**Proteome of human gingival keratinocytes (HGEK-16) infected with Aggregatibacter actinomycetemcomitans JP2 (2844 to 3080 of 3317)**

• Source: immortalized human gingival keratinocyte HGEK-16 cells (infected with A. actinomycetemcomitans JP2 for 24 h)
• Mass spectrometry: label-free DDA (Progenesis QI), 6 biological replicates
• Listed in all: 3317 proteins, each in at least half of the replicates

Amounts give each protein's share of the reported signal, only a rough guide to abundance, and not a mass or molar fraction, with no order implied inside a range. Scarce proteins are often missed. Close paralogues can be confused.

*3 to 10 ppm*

| Gene | Protein | Organism |
| --- | --- | --- |
| AARS2 | Alanine--tRNA ligase, mitochondrial | Homo sapiens |
| ACAA1 | 3-ketoacyl-CoA thiolase, peroxisomal | Homo sapiens |
| ACT75_00540 | DNA-binding protein | Aggregatibacter actinomycetemcomitans |
| ACT75_00630 | Flavodoxin | Aggregatibacter actinomycetemcomitans |
| ACT75_01210 | Dihydrolipoyl dehydrogenase | Aggregatibacter actinomycetemcomitans |
| ACT75_01760 | Uncharacterized protein | Aggregatibacter actinomycetemcomitans |
| ACT75_03340 | Superoxide dismutase | Aggregatibacter actinomycetemcomitans |
| ACT75_07840 | 3-oxoacyl-ACP synthase | Aggregatibacter actinomycetemcomitans |
| ADAM17 | Disintegrin and metalloproteinase domain-containing protein 17 | Homo sapiens |
| ADJ80_02150 | Opacity protein and related surface antigens | Aggregatibacter actinomycetemcomitans |
| AGRN | Agrin | Homo sapiens |
| AP1G2 | AP-1 complex subunit gamma-like 2 | Homo sapiens |
| ARFGEF2 | Brefeldin A-inhibited guanine nucleotide-exchange protein 2 | Homo sapiens |
| ARHGEF18 | Rho guanine nucleotide exchange factor 18 | Homo sapiens |
| ASCC3 | Activating signal cointegrator 1 complex subunit 3 | Homo sapiens |
| ATP13A1 | Endoplasmic reticulum transmembrane helix translocase | Homo sapiens |
| ATP2C1 | Calcium-transporting ATPase type 2C member 1 | Homo sapiens |
| B4GALT1 | Beta-1,4-galactosyltransferase 1 | Homo sapiens |
| BRIX1 | Ribosome biogenesis protein BRX1 homolog | Homo sapiens |
| BYSL | Bystin | Homo sapiens |
| C12orf29 | Uncharacterized protein C12orf29 | Homo sapiens |
| C5orf22 | UPF0489 protein C5orf22 | Homo sapiens |
| CALCOCO2 | Calcium-binding and coiled-coil domain-containing protein 2 | Homo sapiens |
| CAMSAP2 | Calmodulin-regulated spectrin-associated protein 2 | Homo sapiens |
| CASP8 | Caspase-8 | Homo sapiens |
| CCDC22 | Coiled-coil domain-containing protein 22 | Homo sapiens |
| CCDC9 | Coiled-coil domain-containing protein 9 | Homo sapiens |
| CCNB1 | G2/mitotic-specific cyclin-B1 | Homo sapiens |
| CD276 | CD276 antigen | Homo sapiens |
| CD97 | CD97 antigen | Homo sapiens |
| CDC20 | Cell division cycle protein 20 homolog | Homo sapiens |
| CDK12 | Cyclin-dependent kinase 12 | Homo sapiens |
| CDKN2AIP | CDKN2A-interacting protein | Homo sapiens |
| CEP170B | Centrosomal protein of 170 kDa protein B | Homo sapiens |
| CES2 | Cocaine esterase | Homo sapiens |
| CHTF8 | Chromosome transmission fidelity protein 8 homolog isoform 2 | Homo sapiens |
| CMSS1 | Protein CMSS1 | Homo sapiens |
| COMMD2 | COMM domain-containing protein 2 | Homo sapiens |
| COMMD9 | COMM domain-containing protein 9 | Homo sapiens |
| CRTAP | Cartilage-associated protein | Homo sapiens |
| CST3 | Cystatin-C | Homo sapiens |
| CTPS2 | CTP synthase 2 | Homo sapiens |
| CTR9 | RNA polymerase-associated protein CTR9 homolog | Homo sapiens |
| CTTNBP2NL | CTTNBP2 N-terminal-like protein | Homo sapiens |
| CUL4A | Cullin-4A | Homo sapiens |
| CUL4B | Cullin-4B | Homo sapiens |
| CUX1 | Protein CASP | Homo sapiens |
| CWC27 | Spliceosome-associated protein CWC27 homolog | Homo sapiens |
| CYB5R2 | NADH-cytochrome b5 reductase 2 | Homo sapiens |
| CYP2S1 | Cytochrome P450 2S1 | Homo sapiens |
| DDX10 | Probable ATP-dependent RNA helicase DDX10 | Homo sapiens |
| DDX19B | ATP-dependent RNA helicase DDX19B | Homo sapiens |
| DDX50 | ATP-dependent RNA helicase DDX50 | Homo sapiens |
| DDX56 | Probable ATP-dependent RNA helicase DDX56 | Homo sapiens |
| DHX38 | Pre-mRNA-splicing factor ATP-dependent RNA helicase PRP16 | Homo sapiens |
| DNAJB12 | DnaJ homolog subfamily B member 12 | Homo sapiens |
| DNAJC10 | DnaJ homolog subfamily C member 10 | Homo sapiens |
| DPP7 | Dipeptidyl peptidase 2 | Homo sapiens |
| DSC3 | Desmocollin-3 | Homo sapiens |
| DUS2 | tRNA-dihydrouridine(20) synthase | Homo sapiens |
| DYSF | Dysferlin | Homo sapiens |
| E9PSI1 | Transmembrane 9 superfamily member | Homo sapiens |
| ECM1 | Extracellular matrix protein 1 | Homo sapiens |
| EFL1 | Elongation factor-like GTPase 1 | Homo sapiens |
| EIPR1 | EARP and GARP complex-interacting protein 1 | Homo sapiens |
| ELMO3 | Engulfment and cell motility protein 3 | Homo sapiens |
| EMG1 | Ribosomal RNA small subunit methyltransferase NEP1 | Homo sapiens |
| EPN2 | Epsin-2 | Homo sapiens |
| EXOC1 | Exocyst complex component 1 | Homo sapiens |
| EXOC5 | Exocyst complex component 5 | Homo sapiens |
| fabG | 3-ketoacyl-ACP reductase | Aggregatibacter actinomycetemcomitans |
| FADD | FAS-associated death domain protein | Homo sapiens |
| FAHD2A | Oxaloacetate tautomerase FAHD2A, mitochondrial | Homo sapiens |
| FAM169A | Soluble lamin-associated protein of 75 kDa | Homo sapiens |
| FAM45A | Protein FAM45A | Homo sapiens |
| FAM83G | Protein FAM83G | Homo sapiens |
| FBXL18 | F-box/LRR-repeat protein 18 | Homo sapiens |
| FLOT1 | Flotillin-1 | Homo sapiens |
| FOXRED1 | FAD-dependent oxidoreductase domain-containing protein 1 | Homo sapiens |
| GATAD2A | Transcriptional repressor p66-alpha | Homo sapiens |
| GGPS1 | Geranylgeranyl pyrophosphate synthase | Homo sapiens |
| GIT2 | ARF GTPase-activating protein GIT2 | Homo sapiens |
| gmhA | Phosphoheptose isomerase | Aggregatibacter actinomycetemcomitans |
| GNL3 | Guanine nucleotide-binding protein-like 3 | Homo sapiens |
| GOLGA3 | Golgin subfamily A member 3 | Homo sapiens |
| GPATCH8 | G patch domain-containing protein 8 | Homo sapiens |
| grpE | Protein GrpE | Aggregatibacter actinomycetemcomitans |
| GSTZ1 | Maleylacetoacetate isomerase | Homo sapiens |
| GTF2F2 | General transcription factor IIF subunit 2 | Homo sapiens |
| HELZ2 | 3'-5' exoribonuclease HELZ2 | Homo sapiens |
| HIP1R | Huntingtin-interacting protein 1-related protein | Homo sapiens |
| HLA-F | HLA class I histocompatibility antigen, alpha chain F | Homo sapiens |
| HMPREF9335_01673 | Iron-utilization periplasmic protein | Aggregatibacter actinomycetemcomitans |
| HSD17B8 | (3R)-3-hydroxyacyl-CoA dehydrogenase | Homo sapiens |
| HSPA14 | Heat shock 70 kDa protein 14 | Homo sapiens |
| INIP | SOSS complex subunit C | Homo sapiens |
| ISYNA1 | Inositol-3-phosphate synthase 1 | Homo sapiens |
| KDELC1 | KDEL motif-containing protein 1 | Homo sapiens |
| KIAA2013 | Uncharacterized protein KIAA2013 | Homo sapiens |
| KIF23 | Kinesin-like protein KIF23 | Homo sapiens |
| KIF4A/KIF4B | Chromosome-associated kinesin KIF4A | Homo sapiens |
| LAMA5 | Laminin subunit alpha-5 | Homo sapiens |
| LARP4 | La-related protein 4 | Homo sapiens |
| LCLAT1 | Lysocardiolipin acyltransferase 1 | Homo sapiens |
| LIG3 | DNA ligase 3 | Homo sapiens |
| LPCAT1 | Lysophosphatidylcholine acyltransferase 1 | Homo sapiens |
| MAD1L1 | Mitotic spindle assembly checkpoint protein MAD1 | Homo sapiens |
| MAD2L1 | Mitotic spindle assembly checkpoint protein MAD2A | Homo sapiens |
| MAP4K4 | Mitogen-activated protein kinase kinase kinase kinase 4 | Homo sapiens |
| MAPKAPK2/MAPKAPK3 | MAP kinase-activated protein kinase 2 | Homo sapiens |
| MARK2 | Serine/threonine-protein kinase MARK2 | Homo sapiens |
| MARK3 | MAP/microtubule affinity-regulating kinase 3 | Homo sapiens |
| MBP | Myelin basic protein | Homo sapiens |
| MDC1 | Mediator of DNA damage checkpoint protein 1 | Homo sapiens |
| MECP2 | Methyl-CpG-binding protein 2 | Homo sapiens |
| MEPCE | 7SK snRNA methylphosphate capping enzyme | Homo sapiens |
| MIA2 | Melanoma inhibitory activity protein 2 | Homo sapiens |
| MIPEP | Mitochondrial intermediate peptidase | Homo sapiens |
| MORF4L1 | Mortality factor 4-like protein 1 | Homo sapiens |
| MPHOSPH10 | U3 small nucleolar ribonucleoprotein protein MPP10 | Homo sapiens |
| MRPL11 | Large ribosomal subunit protein uL11m | Homo sapiens |
| MRPL3 | Large ribosomal subunit protein uL3m | Homo sapiens |
| MRPL55 | Large ribosomal subunit protein mL55 | Homo sapiens |
| MRRF | Ribosome-recycling factor, mitochondrial | Homo sapiens |
| MTA1 | Metastasis-associated protein MTA1 | Homo sapiens |
| MX2 | Interferon-induced GTP-binding protein Mx2 | Homo sapiens |
| NBN | Nibrin | Homo sapiens |
| NBR1 | Next to BRCA1 gene 1 protein | Homo sapiens |
| NCEH1 | Neutral cholesterol ester hydrolase 1 | Homo sapiens |
| NDFIP2 | NEDD4 family-interacting protein 2 | Homo sapiens |
| NEDD1 | Protein NEDD1 | Homo sapiens |
| NEMF | Ribosome quality control complex subunit NEMF | Homo sapiens |
| NFU1 | NFU1 iron-sulfur cluster scaffold homolog, mitochondrial | Homo sapiens |
| NIPSNAP3A | Protein NipSnap homolog 3A | Homo sapiens |
| NOL6 | Nucleolar protein 6 | Homo sapiens |
| nrdB_2 | Ribonucleoside-diphosphate reductase 1 subunit beta | Aggregatibacter actinomycetemcomitans |
| NSA2 | Ribosome biogenesis protein NSA2 homolog | Homo sapiens |
| NUDCD3 | NudC domain-containing protein 3 | Homo sapiens |
| OGT | UDP-N-acetylglucosamine--peptide N-acetylglucosaminyltransferase 110 kDa subunit | Homo sapiens |
| OTUD4 | OTU domain-containing protein 4 | Homo sapiens |
| PANK4 | 4'-phosphopantetheine phosphatase | Homo sapiens |
| PANX1 | Pannexin-1 | Homo sapiens |
| PCBP3 | Poly(rC)-binding protein 3 | Homo sapiens |
| pckA | Phosphoenolpyruvate carboxykinase (ATP) | Aggregatibacter actinomycetemcomitans |
| PCYT2 | Ethanolamine-phosphate cytidylyltransferase | Homo sapiens |
| PHLDB1 | Pleckstrin homology-like domain family B member 1 | Homo sapiens |
| PLS1 | Plastin-1 | Homo sapiens |
| PM20D2 | Xaa-Arg dipeptidase | Homo sapiens |
| POLR2G | DNA-directed RNA polymerase II subunit RPB7 | Homo sapiens |
| POP1 | Ribonucleases P/MRP protein subunit POP1 | Homo sapiens |
| POU2F1/POU2F3 | POU domain, class 2, transcription factor 1 | Homo sapiens |
| PPHLN1 | Periphilin-1 | Homo sapiens |
| PPM1A | Protein phosphatase 1A | Homo sapiens |
| PPP1R8 | Nuclear inhibitor of protein phosphatase 1 | Homo sapiens |
| PRMT3 | Protein arginine N-methyltransferase 3 | Homo sapiens |
| PSME4 | Proteasome activator complex subunit 4 | Homo sapiens |
| PSMG2 | Proteasome assembly chaperone 2 | Homo sapiens |
| ptsH | HPr family phosphocarrier protein | Aggregatibacter actinomycetemcomitans |
| PUS7 | Pseudouridylate synthase 7 homolog | Homo sapiens |
| PYCR3 | Pyrroline-5-carboxylate reductase 3 | Homo sapiens |
| QRICH1 | Transcriptional regulator QRICH1 | Homo sapiens |
| RAB29 | Ras-related protein Rab-7L1 | Homo sapiens |
| RAB38 | Ras-related protein Rab-38 | Homo sapiens |
| RABEP2 | Rab GTPase-binding effector protein 2 | Homo sapiens |
| RABGEF1 | Rab5 GDP/GTP exchange factor | Homo sapiens |
| RAI14 | Ankycorbin | Homo sapiens |
| RAMAC | RNA guanine-N7 methyltransferase activating subunit | Homo sapiens |
| RBBP6 | E3 ubiquitin-protein ligase RBBP6 | Homo sapiens |
| RBM22 | Pre-mRNA-splicing factor RBM22 | Homo sapiens |
| RBX1 | E3 ubiquitin-protein ligase RBX1 | Homo sapiens |
| RDH13 | Retinol dehydrogenase 13 | Homo sapiens |
| RDH14 | Retinol dehydrogenase 14 | Homo sapiens |
| RELA | Transcription factor p65 | Homo sapiens |
| RETSAT | All-trans-retinol 13,14-reductase | Homo sapiens |
| RHOB | Rho-related GTP-binding protein RhoB | Homo sapiens |
| RING1 | E3 ubiquitin-protein ligase RING1 | Homo sapiens |
| RIOK1 | Serine/threonine-protein kinase RIO1 | Homo sapiens |
| rplI | 50S ribosomal protein L9 | Aggregatibacter actinomycetemcomitans |
| rplX | 50S ribosomal protein L24 | Aggregatibacter actinomycetemcomitans |
| rpmF | 50S ribosomal protein L32 | Aggregatibacter actinomycetemcomitans |
| rpoB | DNA-directed RNA polymerase subunit beta | Aggregatibacter actinomycetemcomitans |
| rpoC | DNA-directed RNA polymerase subunit beta' | Aggregatibacter actinomycetemcomitans |
| rpsB | 30S ribosomal protein S2 | Aggregatibacter actinomycetemcomitans |
| RRP12 | RRP12-like protein | Homo sapiens |
| RSF1 | Remodeling and spacing factor 1 | Homo sapiens |
| RTCA | RNA 3'-terminal phosphate cyclase | Homo sapiens |
| RTN4IP1 | NAD(P)H oxidoreductase RTN4IP1, mitochondrial | Homo sapiens |
| RUFY1 | RUN and FYVE domain-containing protein 1 | Homo sapiens |
| SAAL1 | Protein SAAL1 | Homo sapiens |
| SAFB2 | Scaffold attachment factor B2 | Homo sapiens |
| SCAF4 | Splicing factor, arginine/serine-rich 15 | Homo sapiens |
| SCC1398_0208810 | Uncharacterized protein | Aggregatibacter actinomycetemcomitans |
| SDAD1 | Protein SDA1 homolog | Homo sapiens |
| SERINC1 | Serine incorporator 1 | Homo sapiens |
| SH3PXD2A | SH3 and PX domain-containing protein 2A | Homo sapiens |
| SH3PXD2B | SH3 and PX domain-containing protein 2B | Homo sapiens |
| SLAIN2 | SLAIN motif-containing protein 2 | Homo sapiens |
| SLC22A5 | Solute carrier family 22 member 5 | Homo sapiens |
| SLC4A7 | Sodium bicarbonate cotransporter 3 | Homo sapiens |
| SLC6A15 | Sodium-dependent neutral amino acid transporter B(0)AT2 | Homo sapiens |
| SMARCA4 | Transcription activator BRG1 | Homo sapiens |
| SMARCC1 | SWI/SNF complex subunit SMARCC1 | Homo sapiens |
| SMC1B | Structural maintenance of chromosomes protein 1B | Homo sapiens |
| SNX18 | Sorting nexin-18 | Homo sapiens |
| SNX9 | Sorting nexin-9 | Homo sapiens |
| SPATA5 | ATPase family protein 2 homolog | Homo sapiens |
| SRA1 | Steroid receptor RNA activator 1 | Homo sapiens |
| SRPK2 | SRSF protein kinase 2 | Homo sapiens |
| STX8 | Syntaxin-8 | Homo sapiens |
| TAOK3 | Serine/threonine-protein kinase TAO3 | Homo sapiens |
| TARS2 | Threonine--tRNA ligase, mitochondrial | Homo sapiens |
| TBC1D15 | TBC1 domain family member 15 | Homo sapiens |
| TBC1D5 | TBC1 domain family member 5 | Homo sapiens |
| TCIRG1 | V-type proton ATPase 116 kDa subunit a 3 | Homo sapiens |
| THOC1 | THO complex subunit 1 | Homo sapiens |
| THOC2 | THO complex subunit 2 | Homo sapiens |
| THYN1 | Thymocyte nuclear protein 1 | Homo sapiens |
| TJAP1 | Tight junction-associated protein 1 | Homo sapiens |
| TP53BP1 | TP53-binding protein 1 | Homo sapiens |
| tpiA | Triosephosphate isomerase | Aggregatibacter actinomycetemcomitans |
| TPX2 | Targeting protein for Xklp2 | Homo sapiens |
| TRIM22 | E3 ubiquitin-protein ligase TRIM22 | Homo sapiens |
| TRIP4 | Activating signal cointegrator 1 | Homo sapiens |
| TRMT5 | tRNA (guanine(37)-N(1))-methyltransferase | Homo sapiens |
| TSC22D4 | TSC22 domain family protein 4 | Homo sapiens |
| tsf | Elongation factor Ts | Aggregatibacter actinomycetemcomitans |
| TTC37 | Tetratricopeptide repeat protein 37 | Homo sapiens |
| UBE2Z | Ubiquitin-conjugating enzyme E2 Z | Homo sapiens |
| upp | Uracil phosphoribosyltransferase | Aggregatibacter actinomycetemcomitans |
| UQCRH | Cytochrome b-c1 complex subunit 6, mitochondrial | Homo sapiens |
| VAC14 | Protein VAC14 homolog | Homo sapiens |
| VIRMA | Protein virilizer homolog | Homo sapiens |
| WASH2P/WASH3P | WAS protein family homolog 2 | Homo sapiens |
| WDR74 | WD repeat-containing protein 74 | Homo sapiens |
| XAB2 | Pre-mRNA-splicing factor SYF1 | Homo sapiens |
| YRDC | Threonylcarbamoyl-AMP synthase | Homo sapiens |
| zapB | Cell division protein ZapB | Aggregatibacter actinomycetemcomitans |